# PF3D7_1437400, Pantothenate kinase 2, putative in Plasmodium falciparum

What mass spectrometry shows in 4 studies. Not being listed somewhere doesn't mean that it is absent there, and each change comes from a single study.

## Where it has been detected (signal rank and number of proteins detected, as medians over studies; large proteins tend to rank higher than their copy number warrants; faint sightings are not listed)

asexual blood stage (Plasmodium falciparum with Homo sapiens) | #2000 of 5900 (1 study)
cultured cells | #1800 of 3800 (2 studies, 1500 to 2100)
stage V gametocytes | #1500 of 2300 (1 study)
gametocytes | #2500 of 4300 (1 study)